Mus musculus Ptpn5 Tyrosine-protein phosphatase non-receptor type 5

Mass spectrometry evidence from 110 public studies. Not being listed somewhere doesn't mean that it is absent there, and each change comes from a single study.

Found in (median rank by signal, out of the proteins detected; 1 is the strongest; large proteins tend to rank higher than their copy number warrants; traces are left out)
  striatum | rank 830 of 4900 (10 studies, middle half 610 to 1000)
  forebrain excitatory neurons | rank 890 of 4700 (1 study)
  nucleus accumbens | rank 760 of 1900 (3 studies, 740 to 780)
  frontal cortex | rank 1500 of 5400 (2 studies, 1400 to 1600)
  cultured hippocampal neurons | rank 1500 of 4400 (1 study)
  caudate putamen | rank 940 of 1500 (1 study)
  thalamus | rank 2400 of 8800 (1 study)
  brain | rank 2100 of 5800 (34 studies, middle half 1800 to 2400)
  dentate gyrus granule cell layer | rank 1700 of 3700 (1 study)
  corpus callosum | rank 2100 of 5100 (2 studies, 1600 to 2500)
  cerebral cortex | rank 2200 of 5600 (10 studies, middle half 2000 to 2700)
  hypothalamus | rank 2400 of 6200 (6 studies, 1200 to 2700)
  spinal cord | rank 2300 of 5300 (2 studies, 2000 to 2700)
  prefrontal cortex | rank 2600 of 5600 (4 studies, 2400 to 3800)
  hippocampus | rank 2700 of 5200 (23 studies, middle half 2400 to 3300)
  cortex | rank 2700 of 5400 (2 studies, 1700 to 3700)
  dentate gyrus | rank 2600 of 4700 (1 study)
  hippocampal neurons | rank 3300 of 7300 (2 studies, 2800 to 3800)
  brainstem | rank 3100 of 5000 (2 studies, 2200 to 4000)
  cortical neurons (Mus musculus with West Nile virus) | rank 3100 of 4800 (1 study)
  primary neurons | rank 4600 of 9200 (1 study)
  cortical neurons | rank 3800 of 6000 (3 studies, 2200 to 4200)
  lymph node T cells | rank 4500 of 7000 (1 study)
  hippocampal graft (Homo sapiens with Mus musculus) | rank 4800 of 7600 (1 study)
  liver | rank 5900 of 11000 (1 study)
  kidney | rank 6300 of 11000 (1 study)

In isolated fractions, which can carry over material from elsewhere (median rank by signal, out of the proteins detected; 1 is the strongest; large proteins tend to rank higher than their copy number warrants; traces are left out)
  striatum, synaptosomes | rank 1100 of 7800 (1 study)
  striatum, synaptic membranes | rank 860 of 3000 (1 study)
  cerebral cortex, cytosol | rank 1800 of 8200 (1 study)
  cerebral cortex, synaptosomes | rank 2100 of 8100 (1 study)
  cerebral cortex, synaptoneurosomes | rank 2500 of 8600 (1 study)

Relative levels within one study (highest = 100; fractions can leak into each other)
  brain 100, liver 21, kidney 16
  brain 100, liver 21, kidney 17
  striatum 100, frontal cortex 71, septum 65, olfactory bulb 53, down to cerebellum 7

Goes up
  FOXK1 overexpression vs empty vector, both activated with CD3/CD28 for 24 h — primary CD4+ T cells from mice transduced with a Foxk1 vector vs primary CD4+ T cells from mice transduced with an empty vector — 1.8-fold (n=4)
  FOXK1 overexpression vs empty vector, both activated with CD3/CD28 for 48 h — primary CD4+ T cells from mice transduced with a Foxk1 vector vs primary CD4+ T cells from mice transduced with an empty vector — 2.4-fold (n=4)
  CD3/CD28 activation for 48 h vs non-stimulated, empty vector — primary CD4+ T cells from mice transduced with an empty vector — 1.7-fold (n=4)

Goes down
  R6/2 vs non-carrier, both with astrocyte-targeted ZFP — striatum of mice — quantified only in Astrocyte ZFP wild-type striatum (n=3)
  HDAC1 knockout vs wild type, under classical Th2 polarisation — in vitro polarised CD4+ T cells from spleen and lymph nodes of mice — 1.8-fold (n=4)

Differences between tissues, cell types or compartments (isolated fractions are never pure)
  isolated brain endothelial cells vs full brain tissue — Mus musculus — 15-fold lower (n=4)
  cerebellum vs hippocampus, males — Mus musculus synaptic membranes — 4.3-fold lower (n=4)
  cerebellum vs frontal cortex — Mus musculus — 9.3-fold lower (n=8)
  dorsal spinal cord vs dorsal root ganglia — Mus musculus — quantified only in Spinal cord (n=6)
  kidney vs brain — Mus musculus — 6.2-fold lower (n=2)
  kidney vs brain — Mus musculus — 6-fold lower (n=2)
  liver vs brain — Mus musculus — 4.8-fold lower (n=2)
  liver vs brain — Mus musculus — 4.9-fold lower (n=2)

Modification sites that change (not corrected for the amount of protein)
  S39 phosphorylation (P54830): pilocarpine-induced status epilepticus vs mock treatment, both 4 h after, diazepam given to both — hippocampus of adult male C57BL/6N mice — 1.7-fold higher (n=4)